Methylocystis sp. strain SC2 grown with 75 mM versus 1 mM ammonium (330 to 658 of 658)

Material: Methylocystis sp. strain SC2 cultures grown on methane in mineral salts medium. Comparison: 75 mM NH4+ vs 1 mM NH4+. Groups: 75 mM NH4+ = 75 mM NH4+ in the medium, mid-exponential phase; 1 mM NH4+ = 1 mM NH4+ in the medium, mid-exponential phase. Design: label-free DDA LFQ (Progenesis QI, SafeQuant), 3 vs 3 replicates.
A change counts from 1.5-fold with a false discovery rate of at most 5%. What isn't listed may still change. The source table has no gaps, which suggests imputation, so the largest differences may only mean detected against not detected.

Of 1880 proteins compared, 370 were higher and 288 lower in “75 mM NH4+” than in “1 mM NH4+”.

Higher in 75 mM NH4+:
Gene	Protein id	Description	Factor	Replicates agreeing	q
BN69_1341	J7Q890	Putative SH3, pleckstrin-like and PDZ/DHR/GLGF domain-containing protein	2.2x	3/3	5e-06
avhB11	I4EB39	Type IV secretory pathway protein, AvhB11	2.1x	3/3	0.0001
BN69_0613	J7Q3N2	DGQHR domain protein	2.1x	3/3	0.002
coxN	J7Q9G2	Cytochrome c oxidase subunit 1	2.1x	3/3	6e-06
BN69_3080	J7QIN8	Peptidase U62 modulator of DNA gyrase	2.1x	3/3	0.0001
BN69_1211	J7Q843	Carbamoyltransferase	2.1x	3/3	2e-05
BN69_0962	J7QMI2	Putative lipase/esterase/thioesterase family lipase	2.1x	3/3	1e-05
BN69_3434	J7QWT3	Carbonic anhydrase	2.1x	3/3	2e-06
BN69_2396	J7Q9E0	Uncharacterized protein	2.1x	3/3	1e-05
BN69_3542	J7QTN9	Putative polyketide cyclase/dehydrase	2.1x	3/3	6e-06
BN69_0408	J7Q3J0	Peptidase M48 Ste24p	2.1x	3/3	1e-05
BN69_0386	J7Q761	RNA methyltransferase, TrmH family, group 3	2.1x	3/3	1e-05
BN69_3003	J7Q543	Uncharacterized protein	2.1x	3/3	0.0003
BN69_1795	J7QGY0	Uncharacterized protein	2.1x	3/3	0.0002
BN69_1946	J7Q8X3	ABC transporter related protein	2.1x	3/3	0.0007
BN69_1038	J7Q3Y2	Carboxymethylenebutenolidase (Dienelactonehydrolase)	2.1x	3/3	4e-05
BN69_2070	J7QHD1	Putative ErfK/YbiS/YcfS/YnhG family protein	2x	3/3	2e-06
BN69_0870	J7QFH2	Rhodanese domain protein	2x	3/3	8e-05
BN69_2318	J7Q4Q6	Signal transduction histidine kinase	2x	3/3	2e-05
BN69_3395	J7QJ51	Uncharacterized protein	2x	3/3	1e-05
BN69_2377	J7QQR8	Uncharacterized protein	2x	3/3	2e-06
BN69_1098	J7Q3Z4	Methyltransferase type 11	2x	3/3	6e-06
BN69_1291	J7Q873	Two component transcriptional regulator, winged helix family	2x	3/3	5e-07
BN69_0284	J7QP98	Thioredoxin domain-containing protein	2x	3/3	6e-06
BN69_3490	J7QJB4	Uncharacterized protein	2x	3/3	0.008
BN69_0783	J7Q3S2	N-acetylmuramoyl-L-alanine amidase	2x	3/3	1e-05
BN69_1564	J7QSK5	Uncharacterized protein	2x	3/3	7e-07
BN69_0535	J7QF05	Phosphate-selective porin O and P	2x	3/3	4e-05
BN69_2577	J7QR90	von Willebrand factor type A	2x	3/3	2e-05
SC2p1_01430	I4EAQ3	Uncharacterized protein	2x	3/3	4e-05
BN69_2578	J7Q4V8	Uncharacterized protein	2x	3/3	0.0001
BN69_0149	J7QNX3	DEAD/DEAH box helicase domain protein	2x	3/3	1e-05
BN69_3581	J7QAR3	Uncharacterized protein	2x	3/3	1e-05
BN69_3467	J7QTH5	Amidase	2x	3/3	9e-06
BN69_1397	J7QNC3	Arsenite-activated ATPase ArsA	1.9x	3/3	0.0003
BN69_1919	J7QTG5	Carbamoyltransferase	1.9x	3/3	2e-06
gpsA	J7QEK6	Glycerol-3-phosphate dehydrogenase	1.9x	3/3	6e-05
BN69_2860	J7QIB2	Tryptophanase	1.9x	3/3	0.0002
SC2p1_01080	I4EAL8	Oxidoreductase FAD/NAD(P)-binding domain protein	1.9x	3/3	0.0002
metK	J7QRP7	S-adenosylmethionine synthetase	1.9x	3/3	7e-05
BN69_0151	J7Q6X6	Putative type II DNA modification enzyme	1.9x	3/3	4e-05
BN69_0953	J7Q3W5	O-methyltransferase family 3	1.9x	3/3	4e-06
BN69_0710	J7QF86	Uncharacterized protein	1.9x	3/3	0.0004
BN69_0150	J7QEA8	Helicase domain-containing protein	1.9x	3/3	1e-05
folK	J7QIA0	Putative 2-amino-4-hydroxy-hydroxymethyldihydopteridine pyrophosphokinase	1.9x	3/3	0.0001
BN69_0425	J7QEV2	Uncharacterized protein	1.9x	3/3	2e-05
BN69_2009	J7QTP6	Uncharacterized protein	1.9x	3/3	2e-06
BN69_0236	J7Q706	Methyltransferase type 11	1.9x	3/3	0.0002
BN69_1104	J7QRE0	UPF0271 protein BN69_1104	1.9x	3/3	0.0002
BN69_1340	J7QG76	TonB family protein	1.9x	3/3	0.001
BN69_2233	J7Q4N4	Patatin	1.9x	3/3	0.0004
BN69_2762	J7QRP4	Uncharacterized protein	1.9x	3/3	2e-05
BN69_3537	J7QTN6	Copper resistance protein CopC	1.9x	3/3	5e-05
coaA	J7QQN4	Pantothenate kinase	1.9x	3/3	4e-05
BN69_3120	J7QIQ8	Precorrin-8X methylmutase	1.9x	3/3	2e-05
BN69_2444	J7QUQ2	RND efflux system, outer membrane lipoprotein, NodT family	1.9x	3/3	0.0002
mxaF	J7QHX8	Methanol dehydrogenase MxaF	1.9x	3/3	2e-05
BN69_2745	J7QI64	Anti-sigma factor antagonist	1.8x	3/3	0.0003
BN69_3237	J7QSX5	TolA protein	1.8x	3/3	0.0001
BN69_3116	J7QA67	Cobalamin (Vitamin B12) biosynthesis CbiG protein	1.8x	3/3	0.0007
BN69_0013	J7Q3B1	Acetylornithine deacetylase	1.8x	3/3	0.002
BN69_2949	J7QVW7	Uncharacterized protein	1.8x	3/3	3e-05
BN69_0642	J7QLS5	Secretion protein, HlyD family protein	1.8x	3/3	2e-05
BN69_3536	J7QAP7	Uncharacterized protein	1.8x	3/3	1e-06
BN69_0600	J7QF36	Uncharacterized protein	1.8x	3/3	2e-05
fbaB	I4EAM4	Fructose-bisphosphate aldolase, class I	1.8x	3/3	2e-05
BN69_1752	J7QP64	Uncharacterized protein	1.8x	3/3	0.0001
BN69_3503	J7Q5E3	Polyphosphate kinase 2	1.8x	3/3	5e-05
BN69_2559	J7QUY1	Ribulose-phosphate 3-epimerase	1.8x	3/3	0.001
pckA	J7Q3X6	Phosphoenolpyruvate carboxykinase	1.8x	3/3	0.0005
BN69_2875	J7QIB7	Two component transcriptional regulator, winged helix family	1.8x	3/3	0.0008
BN69_0440	J7QEV8	Uncharacterized protein	1.8x	3/3	3e-06
BN69_0374	J7QPI2	YdjC family protein	1.8x	3/3	5e-05
BN69_2576	J7Q9K9	MxaA protein, putative	1.8x	3/3	1e-05
BN69_0295	J7QEK3	Tetratricopeptide TPR_1 repeat-containing protein	1.8x	3/3	5e-05
BN69_0745	J7QFA5	Uncharacterized protein	1.8x	3/3	3e-05
BN69_0805	J7QFD7	Monooxygenase, FAD-binding	1.8x	3/3	2e-05
BN69_1576	J7Q8I6	Non-canonical purine NTP pyrophosphatase	1.8x	3/3	2e-05
BN69_3595	J7QJI1	Peptidylprolyl isomerase	1.8x	3/3	1e-05
BN69_2891	J7Q9Y0	Phosphoribosyltransferase	1.8x	3/3	8e-05
BN69_0177	J7QL02	Uncharacterized protein	1.8x	3/3	5e-05
BN69_0890	J7QFI3	Uncharacterized protein	1.8x	3/3	1e-05
BN69_2824	J7QVL0	Dihydropteroate synthase	1.8x	3/3	8e-05
BN69_2903	J7Q523	Phosphate acetyltransferase	1.8x	3/3	0.0004
BN69_1339	J7QRY3	Biopolymer transport protein ExbD/TolR	1.8x	3/3	3e-06
BN69_0007	J7QKQ1	Uncharacterized protein	1.8x	3/3	0.0002
BN69_3221	J7QAA3	Uncharacterized protein	1.8x	3/3	8e-06
BN69_0488	J7Q3K7	L-sorbosone dehydrogenase	1.8x	3/3	6e-06
thiL	J7QLG8	Thiamine-monophosphate kinase	1.8x	3/3	0.005
BN69_1378	J7Q450	Phosphoserine transaminase	1.8x	3/3	7e-06
BN69_0357	J7QL82	SH3 type 3 domain protein	1.8x	3/3	2e-05
BN69_2296	J7Q992	LemA family protein	1.8x	3/3	4e-06
BN69_0424	J7QPQ2	Sensors of blue-light using FAD superfamily	1.8x	3/3	0.0001
BN69_2154	J7QU15	HemY domain protein	1.8x	3/3	1e-06
BN69_3051	J7QA44	Putative CoxF	1.8x	3/3	0.0001
BN69_1516	J7Q8G5	Uncharacterized protein	1.8x	3/3	8e-05
BN69_3633	J7Q5H2	Uncharacterized protein	1.8x	3/3	0.0004
BN69_3501	J7QAN5	Anthranilate synthase component I	1.8x	3/3	2e-06
BN69_0123	J7Q3D3	Tetratricopeptide repeat domain protein	1.8x	3/3	0.0006
lpxD	J7Q571	UDP-3-O-acylglucosamine N-acyltransferase	1.8x	3/3	3e-05
BN69_0271	J7Q715	DNA polymerase III subunit delta	1.8x	3/3	3e-05
BN69_1034	J7QR83	Sun protein	1.8x	3/3	3e-05
BN69_1944	J7QTI8	Uncharacterized protein	1.8x	3/3	0.002
pyrF	J7QSU6	Orotidine 5'-phosphate decarboxylase	1.7x	3/3	5e-06
BN69_2573	J7Q4V7	Methanol dehydrogenase [cytochrome c] subunit 2	1.7x	3/3	0.0004
BN69_1446	J7Q8E2	CsbD family protein	1.7x	3/3	0.0003
BN69_3529	J7QWZ3	Metallophosphoesterase	1.7x	3/3	0.01
BN69_0224	J7QP42	Multi-sensor signal transduction histidine kinase, NtrY	1.7x	3/3	0.0006
actP	I4EAN1	Copper-transporting P-type ATPase	1.7x	3/3	0.007
BN69_0743	J7Q3Q8	GCN5-related N-acetyltransferase	1.7x	3/3	0.002
BN69_2153	J7Q4L6	Uncharacterized protein	1.7x	3/3	1e-05
lpxB	J7QA77	Lipid-A-disaccharide synthase	1.7x	3/3	0.0002
BN69_1898	J7Q4G5	Ferroxidase	1.7x	3/3	5e-06
BN69_1043	J7Q3Y3	ThiJ/PfpI domain protein	1.7x	3/3	0.0002
BN69_2397	J7QQT8	Capsular exopolysaccharide family	1.7x	3/3	3e-06
BN69_1162	J7QMW5	Methyltransferase type 12	1.7x	3/3	4e-05
BN69_1571	J7Q8I4	Uncharacterized protein	1.7x	3/3	0.0002
hisE	J7QFE7	Phosphoribosyl-ATP pyrophosphatase	1.7x	3/3	5e-05
BN69_0173	J7Q3E3	Uncharacterized protein	1.7x	3/3	0.0001
rfbF	J7QRM6	Glucose-1-phosphate cytidylyltransferase	1.7x	3/3	0.0003
clpB	J7QM69	Chaperone protein ClpB	1.7x	3/3	2e-06
BN69_1338	J7Q442	MotA/TolQ/ExbB proton channel	1.7x	3/3	1e-05
BN69_1392	J7QNB9	Monooxygenase FAD-binding	1.7x	3/3	0.006
BN69_0871	J7Q7R1	Peroxidase	1.7x	3/3	3e-06
BN69_0419	J7QPP0	Outer membrane lipoprotein omp16 (Peptidoglycan-associated lipoprotein)	1.7x	3/3	3e-06
BN69_1700	J7QGS9	Molybdopterin binding domain containing protein	1.7x	3/3	0.0006
ispE	J7QEQ1	4-diphosphocytidyl-2-C-methyl-D-erythritol kinase	1.7x	3/3	0.0002
BN69_0148	J7Q3D8	Uncharacterized protein	1.7x	3/3	0.0004
BN69_0508	J7Q3L1	Phosphomethylpyrimidine kinase	1.7x	3/3	6e-05
BN69_3265	J7QIY5	Polyketide cyclase/dehydrase	1.7x	3/3	0.0004
BN69_2111	J7Q924	Uncharacterized protein	1.7x	3/3	6e-05
SC2p1_01420	I4EAQ2	ABC transporter domain-containing protein	1.7x	3/3	5e-05
BN69_1453	J7Q465	Transcriptional regulator, LysR family	1.7x	3/3	0.0002
BN69_0002	J7QKP7	Putrescine-binding periplasmic protein	1.7x	3/3	3e-06
BN69_3118	J7Q566	Precorrin-3B C17-methyltransferase	1.7x	3/3	0.002
BN69_0752	J7QM16	Acyl carrier protein	1.7x	3/3	1e-05
BN69_0355	J7QEN7	UspA domain protein	1.7x	3/3	0.0007
BN69_2404	J7QUL0	PAS/PAC sensor signal transduction histidine kinase	1.6x	3/3	5e-05
BN69_0164	J7QNY8	Uncharacterized protein	1.6x	3/3	5e-05
BN69_1383	J7Q451	TonB-dependent receptor	1.6x	3/3	5e-05
BN69_2275	J7QHL0	Thiamine-phosphate synthase	1.6x	3/3	0.0001
BN69_1577	J7QNQ9	Aldehyde dehydrogenase	1.6x	3/3	1e-05
BN69_2058	J7Q4J7	Uncharacterized protein	1.6x	3/3	0.0002
BN69_3154	J7QW64	Histidine triad (HIT) protein	1.6x	3/3	2e-05
rpoH	J7QVS5	RNA polymerase sigma factor RpoH	1.6x	3/3	1e-05
BN69_2992	J7QSB6	Polyhydroxybutyrate depolymerase	1.6x	3/3	0.003
BN69_0222	J7QL23	Signal transduction histidine kinase, nitrogen specific, NtrB	1.6x	3/3	2e-05
BN69_1478	J7Q470	Uncharacterized protein	1.6x	3/3	0.001
BN69_2150	J7QHG9	HAD-superfamily subfamily IIA hydrolase like protein	1.6x	3/3	0.002
BN69_0626	J7Q7F6	ROK family protein	1.6x	3/3	0.003
BN69_2811	J7Q9U6	Uncharacterized protein	1.6x	3/3	7e-05
BN69_2575	J7QHY1	Uncharacterized protein	1.6x	3/3	0.0006
hisI	J7Q3U7	Phosphoribosyl-AMP cyclohydrolase	1.6x	3/3	2e-05
BN69_3111	J7QA65	Alpha/beta hydrolase fold protein	1.6x	3/3	0.007
BN69_3235	J7QIW9	Uncharacterized protein	1.6x	3/3	0.003
BN69_2931	J7QA03	Glyoxalase/bleomycin resistance protein/dioxygenase	1.6x	3/3	1e-05
BN69_0191	Q6MZ28	Aminotransferase class III	1.6x	3/3	6e-06
apaG	J7QNK8	Protein ApaG	1.6x	3/3	1e-05
BN69_1020	J7QFQ0	Copper resistance protein CopC	1.6x	3/3	0.001
BN69_1021	J7Q7X4	Uncharacterized protein	1.6x	3/3	0.0005
BN69_2983	J7Q539	Uncharacterized protein	1.6x	3/3	2e-05
BN69_1127	J7QMU3	Uncharacterized protein	1.6x	3/3	0.0001
BN69_2443	J7Q4T1	Secretion protein HlyD family protein	1.6x	3/3	0.0007
moaC	J7QWX1	Cyclic pyranopterin monophosphate synthase accessory protein	1.6x	3/3	0.0007
BN69_0581	J7Q7E1	Bifunctional protein PutA	1.6x	3/3	0.009
BN69_3440	J7QJ90	Uncharacterized protein	1.6x	3/3	0.04
BN69_2478	J7Q4T8	Putative adenylate cyclase	1.6x	3/3	4e-05
BN69_0341	J7Q741	Lipolytic protein G-D-S-L family	1.6x	3/3	0.0001
BN69_0794	J7QQK5	2-hydroxychromene-2-carboxylate isomerase family protein	1.6x	3/3	0.0001
BN69_2215	J7QHJ3	Transcriptional regulator, LysR family	1.6x	3/3	0.0007
BN69_2954	J7QVW8	Uncharacterized protein	1.6x	3/3	0.0001
BN69_2330	J7QHM6	Globin	1.6x	3/3	0.002
BN69_0940	J7QFL7	Uncharacterized protein	1.6x	3/3	3e-05
BN69_2495	J7QHV2	Uncharacterized protein	1.6x	3/3	0.0003
BN69_0305	J7QEL0	Beta-lactamase	1.6x	3/3	0.001
BN69_2216	J7Q956	Uncharacterized protein	1.5x	3/3	0.0002
BN69_1377	J7QNA9	Uncharacterized protein	1.5x	3/3	7e-05
BN69_3110	J7QIQ3	Outer membrane efflux protein	1.5x	3/3	0.0002
BN69_0210	J7QEE1	Heat shock protein DnaJ domain protein	1.5x	3/3	0.003
BN69_2930	J7QIG0	Uncharacterized protein	1.5x	3/3	0.04
BN69_1106	J7Q804	Signal transduction histidine kinase	1.5x	3/3	0.002
BN69_3662	J7QTZ4	Phosphopantothenoylcysteine decarboxylase/phosphopantothenate/cysteine ligase	1.5x	3/3	0.0004
BN69_2562	J7QR79	ErfK/YbiS/YcfS/YnhG family protein	1.5x	3/3	6e-05
SC2p1_00880	I4EAJ8	Outer membrane efflux protein	1.5x	3/3	8e-05
BN69_0749	J7QQG3	MaoC domain protein dehydratase	1.5x	3/3	7e-05
BN69_0750	J7QFA6	Uncharacterized protein	1.5x	3/3	4e-05
pqqE	J7QTJ2	Coenzyme PQQ synthesis protein E	1.5x	3/3	1e-05
BN69_1961	J7Q8X7	Periplasmic protein thiol/disulfide oxidoreductase DsbE	1.5x	3/3	0.0006
BN69_2583	J7Q4V9	Integral membrane sensor signal transduction histidine kinase	1.5x	3/3	0.002
BN69_3273	J7Q597	Uncharacterized protein	1.5x	3/3	0.002
BN69_1543	J7Q483	Putative lipoprotein	1.5x	3/3	0.0003
BN69_2978	J7Q538	Histone deacetylase superfamily	1.5x	3/3	0.008
gloB	J7QRD6	Hydroxyacylglutathione hydrolase	1.5x	3/3	5e-05
ubiA	J7Q3N7	4-hydroxybenzoate octaprenyltransferase	1.5x	3/3	0.0001
BN69_2574	J7QUZ4	ATPase associated with various cellular activities AAA_3	1.5x	3/3	2e-05
BN69_1756	J7Q8Q2	Uncharacterized protein	1.5x	3/3	0.007
BN69_2274	J7QUA0	Short-chain dehydrogenase/reductase SDR	1.5x	3/3	0.02
BN69_3538	J7Q5F0	Copper resistance domain protein CopD	1.5x	3/3	0.0002
BN69_0004	J7QNK1	Two component transcriptional regulator, Fis family	1.5x	3/3	1e-05
BN69_2936	J7QA05	Phosphoglucomutase/phosphomannomutase alpha/beta/alpha domain I	1.5x	3/3	5e-05
BN69_2313	J7Q4Q5	UspA domain-containing protein	1.5x	3/3	4e-05
BN69_2854	J7QVN2	Integral membrane protein	1.5x	3/3	0.001
BN69_1697	J7QP12	DNA repair protein RadC	1.5x	3/3	0.0003
BN69_0695	J7QF77	Permease YjgP/YjgQ family protein	1.5x	3/3	0.01
BN69_0889	J7QQU7	CreA family protein	1.5x	3/3	6e-06

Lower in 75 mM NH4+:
Symbol	Protein id	Protein	Factor	Replicates agreeing	q
BN69_0306	J7Q725	Uroporphyrin-III C-methyltransferase	1.8x	3/3	9e-05
rppH	J7Q3Y1	RNA pyrophosphohydrolase	1.8x	3/3	0.0001
BN69_2911	J7Q9Z3	ABC transporter related protein	1.8x	3/3	0.003
BN69_2765	J7QI73	Peptidase U35 phage prohead HK97	1.8x	3/3	0.0002
ispZ	J7QVG2	Probable intracellular septation protein A	1.8x	3/3	0.0002
dapD	J7Q9U4	2,3,4,5-tetrahydropyridine-2,6-dicarboxylate N-succinyltransferase	1.8x	3/3	2e-06
argS	J7Q3C0	Arginine--tRNA ligase	1.8x	3/3	4e-06
proA	J7QAI8	Gamma-glutamyl phosphate reductase	1.8x	3/3	9e-06
BN69_0650	J7QF59	Sulfurtransferase	1.8x	3/3	7e-06
BN69_1934	J7QTH8	Uncharacterized protein	1.8x	3/3	2e-05
BN69_1322	J7QN72	Uncharacterized protein	1.8x	3/3	0.003
BN69_1800	J7QGY3	Uncharacterized protein	1.7x	3/3	0.002
BN69_2532	J7QR53	Uncharacterized protein	1.7x	3/3	7e-05
BN69_0556	J7Q7D2	Phosphatidylethanolamine N-methyltransferase	1.7x	3/3	7e-05
BN69_2786	J7Q9T5	Uncharacterized protein	1.7x	3/3	2e-06
purD	J7QWM9	Phosphoribosylamine--glycine ligase	1.7x	3/3	1e-05
BN69_2308	J7Q4Q4	Uncharacterized protein	1.7x	3/3	0.004
BN69_1168	J7Q408	Hydroxypyruvate reductase	1.7x	3/3	7e-06
argG	J7QJ46	Argininosuccinate synthase	1.7x	3/3	6e-06
prmA	J7Q4B7	Ribosomal protein L11 methyltransferase	1.7x	3/3	3e-05
BN69_0375	J7QEP6	Glycosyl transferase family 2	1.7x	3/3	4e-05
BN69_0736	J7Q7K9	Nitrite and sulphite reductase 4Fe-4S region	1.7x	3/3	3e-05
BN69_3071	J7QA51	Uncharacterized protein	1.7x	3/3	0.007
BN69_2591	J7Q9L4	TonB-dependent receptor	1.7x	3/3	6e-05
BN69_2185	J7QHI1	YicC-like domain-containing protein	1.7x	3/3	5e-06
BN69_0338	J7Q3H6	Phospholipid/glycerol acyltransferase	1.7x	3/3	5e-05
cobT	J7QF17	Nicotinate-nucleotide--dimethylbenzimidazole phosphoribosyltransferase	1.7x	3/3	1e-05
BN69_0572	J7QLM8	Uncharacterized protein	1.7x	3/3	0.001
pdxJ	J7Q3Y8	Pyridoxine 5'-phosphate synthase	1.7x	3/3	1e-05
BN69_0619	J7QQ49	Uncharacterized protein	1.7x	3/3	9e-06
purE	J7QA98	N5-carboxyaminoimidazole ribonucleotide mutase	1.7x	3/3	0.004
rnr	J7QA82	Ribonuclease R	1.7x	3/3	4e-05
BN69_0877	J7QMB9	Uncharacterized protein	1.7x	3/3	0.002
BN69_3592	J7QTT3	Glutathione S-transferase domain	1.7x	3/3	6e-06
dnaJ	J7Q8M6	Chaperone protein DnaJ	1.7x	3/3	6e-05
rph	J7Q554	Ribonuclease PH	1.7x	3/3	8e-05
BN69_0882	J7QMC1	ABC transporter related protein	1.7x	3/3	1e-05
ppk	J7QT24	Polyphosphate kinase	1.7x	3/3	6e-06
pmoB2	Q6MZ16	Particulate methane monooxigenase subunit B, PmoB2 protein	1.7x	3/3	6e-05
argJ	J7QS66	Arginine biosynthesis bifunctional protein ArgJ	1.7x	3/3	3e-06
hisC	J7QLT8	Histidinol-phosphate aminotransferase	1.6x	3/3	7e-06
BN69_3138	J7Q570	Isoprenyl transferase	1.6x	3/3	0.0001
BN69_2849	J7QVN0	RND efflux system, outer membrane lipoprotein, NodT family	1.6x	3/3	5e-05
BN69_1950	J7QH74	Methylmalonyl-CoA mutase, large subunit	1.6x	3/3	2e-06
BN69_2997	J7QSC1	Polyprenyl synthetase	1.6x	3/3	2e-05
BN69_1689	J7QSV1	Acriflavin resistance protein	1.6x	3/3	3e-05
recA	J7Q3W2	Protein RecA	1.6x	3/3	9e-06
BN69_1770	J7QGW7	Multi-sensor signal transduction histidine kinase	1.6x	3/3	0.009
BN69_0484	J7QPU4	Rubrerythrin	1.6x	3/3	3e-06
BN69_3056	J7QA46	Threonine synthase	1.6x	3/3	4e-05
groS	J7QRW8	10 kDa chaperonin	1.6x	3/3	4e-05
BN69_0477	J7QLH3	Putative intradiol ring-cleavage dioxygenase	1.6x	3/3	9e-05
fabH1	J7QAJ0	3-oxoacyl-[acyl-carrier-protein] synthase 3	1.6x	3/3	7e-05
BN69_0193	J7Q3E7	Cold-shock DNA-binding domain protein	1.6x	3/3	4e-05
argC	J7QAE8	N-acetyl-gamma-glutamyl-phosphate reductase	1.6x	3/3	4e-05
BN69_2315	J7QHM0	Glyoxylate reductase	1.6x	3/3	3e-06
BN69_3638	J7Q5H4	Cold-shock DNA-binding domain protein	1.6x	3/3	0.0001
BN69_1141	J7Q817	Para-aminobenzoate synthase, subunit I	1.6x	3/3	0.02
BN69_0342	J7QL75	ABC transporter related protein	1.6x	3/3	0.0002
BN69_0683	J7Q3P6	Peptidoglycan glycosyltransferase	1.6x	3/3	0.01
BN69_1047	J7QMP0	Dihydropteroate synthase DHPS	1.6x	3/3	0.001
BN69_2925	J7QIF7	ATP-dependent protease subunit	1.6x	3/3	1e-05
BN69_0190	J7QED0	Branched-chain amino acid transferase	1.6x	3/3	3e-06
BN69_2993	J7Q541	O-acetylhomoserine/O-acetylserine sulfhydrylase	1.6x	3/3	0.0002
BN69_0071	J7Q6U9	Peptidase M23B	1.6x	3/3	0.03
rpmG	J7Q574	50S ribosomal protein L33	1.6x	3/3	1e-05
BN69_2230	J7QHJ8	Methyltransferase	1.6x	3/3	0.0006
BN69_1554	J7QSJ8	TonB-dependent outer membrane receptor plug	1.6x	3/3	0.0002
BN69_2517	J7QR44	Uncharacterized protein	1.6x	3/3	0.0001
rpmD	J7Q861	50S ribosomal protein L30	1.6x	3/3	1e-05
BN69_2411	J7Q9F0	GcrA cell cycle regulator	1.6x	3/3	8e-05
BN69_0819	J7QQN1	Uncharacterized protein	1.6x	3/3	6e-06
BN69_0509	J7QPW0	GatB/Yqey domain protein	1.6x	3/3	0.0004
BN69_0701	J7Q7J1	Periplasmic glucan biosynthesis protein MdoG	1.6x	3/3	0.0006
BN69_3580	J7QJH1	Heat shock protein Hsp20	1.6x	3/3	6e-05
ychF	J7QIN2	Ribosome-binding ATPase YchF	1.6x	3/3	7e-06
BN69_0366	J7Q752	Pentapeptide repeat protein	1.6x	3/3	0.0003
BN69_2582	J7QR94	Two component transcriptional regulator, LuxR family	1.6x	3/3	6e-05
BN69_0872	J7QMB5	Tol-pal system-associated acyl-CoA thioesterase	1.6x	3/3	0.0005
proS	J7QST1	Proline--tRNA ligase	1.6x	3/3	4e-05
BN69_0559	J7QPZ6	Uncharacterized protein	1.6x	3/3	0.0002
pyrG	J7Q9J1	CTP synthase	1.6x	3/3	4e-05
hemF	J7QNS2	Oxygen-dependent coproporphyrinogen-III oxidase	1.6x	3/3	6e-05
BN69_2258	J7Q4P3	6-carboxy-5,6,7,8-tetrahydropterin synthase	1.6x	3/3	9e-05
BN69_1563	J7Q487	Polyprenyl synthetase	1.6x	3/3	8e-05
BN69_2595	J7QHZ0	TonB system transport protein ExbD	1.6x	3/3	0.006
BN69_1996	J7Q8Y8	Uncharacterized protein	1.6x	3/3	0.0009
BN69_0851	J7Q7Q6	Uncharacterized protein	1.6x	3/3	3e-05
BN69_1858	J7Q4F0	Uncharacterized protein	1.6x	3/3	0.0007
BN69_1942	J7QPN9	Acyl-CoA dehydrogenase domain-containing protein	1.6x	3/3	4e-06
BN69_1166	J7Q826	Methyltransferase type 12	1.6x	3/3	1e-05
BN69_3392	J7QTA5	Putative peptidoglycan-binding domain 1 protein	1.6x	3/3	0.01
BN69_2433	J7Q4S9	Extracellular solute-binding protein family 5	1.5x	3/3	2e-05
lepA	J7QAI5	Elongation factor 4	1.5x	3/3	1e-05
BN69_2129	J7QTZ8	Uncharacterized protein	1.5x	3/3	0.003
BN69_0820	J7QFE5	MOSC domain containing protein	1.5x	3/3	4e-05
BN69_3182	J7QSS6	ABC transporter related protein	1.5x	3/3	2e-05
rsmH	J7QF72	Ribosomal RNA small subunit methyltransferase H	1.5x	3/3	0.0003
BN69_0281	J7Q717	Cysteine synthase	1.5x	3/3	8e-06
purL	J7Q939	Phosphoribosylformylglycinamidine synthase subunit PurL	1.5x	3/3	3e-05
ftsY	J7Q4Z4	Signal recognition particle receptor FtsY	1.5x	3/3	2e-05
BN69_0320	J7QEL9	Iron-sulfur cluster carrier protein	1.5x	3/3	2e-05
BN69_1395	J7QGA9	3-hydroxyisobutyrate dehydrogenase	1.5x	3/3	3e-05
ribH	J7QPT3	6,7-dimethyl-8-ribityllumazine synthase	1.5x	3/3	1e-05
BN69_1762	J7QP72	Transcriptional regulator with PAS/PAC sensors, AraC family	1.5x	3/3	0.001
BN69_2554	J7QUX8	Transketolase	1.5x	3/3	9e-06
BN69_2035	J7QHB5	HpcH/HpaI aldolase	1.5x	3/3	4e-06
leuS	J7QIG9	Leucine--tRNA ligase	1.5x	3/3	5e-06
BN69_1723	J7Q4B9	Pseudouridine synthase	1.5x	3/3	0.0001
BN69_1724	J7QSY1	Ribonuclease T2	1.5x	3/3	1e-05
BN69_1164	J7QRI6	Putative pseudoazurin	1.5x	3/3	0.0006
BN69_2908	J7Q524	Uncharacterized protein	1.5x	3/3	2e-05
BN69_0512	J7QLJ1	Uncharacterized protein	1.5x	3/3	0.003
BN69_1461	J7Q8E5	Glutaredoxin, GrxC family protein	1.5x	3/3	0.0001
BN69_3531	J7QAP5	Cytochrome-c peroxidase	1.5x	3/3	0.0007
BN69_2878	J7Q518	Ornithine cyclodeaminase	1.5x	3/3	0.006
BN69_0927	J7QMG2	MaoC domain protein dehydratase	1.5x	3/3	0.001
BN69_2812	J7QRT5	Aminotransferase class I and I	1.5x	3/3	1e-05
rplV	J7QRS4	50S ribosomal protein L22	1.5x	3/3	1e-05
rne	J7QM40	Ribonuclease E	1.5x	3/3	6e-06
xenB	J7Q4V5	Flavin oxidoreductase/NADH oxidase	1.5x	3/3	6e-05
BN69_0471	J7Q7A2	Riboflavin biosynthesis protein RibD	1.5x	3/3	5e-05
BN69_2152	J7QQ52	Citryl-CoA lyase	1.5x	3/3	1e-05
glmU	J7QF80	Bifunctional protein GlmU	1.5x	3/3	9e-06